# Neurospora crassa los1 – Exportin-T

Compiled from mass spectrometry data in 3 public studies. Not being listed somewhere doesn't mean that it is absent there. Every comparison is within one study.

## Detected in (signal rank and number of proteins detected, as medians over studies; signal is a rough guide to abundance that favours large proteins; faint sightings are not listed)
  mycelium	rank 1400 of 3600 (1 study)
  cultured cells	rank 1500 of 3200 (2 studies, 820 to 2100)
  conidia	rank 1900 of 3600 (1 study)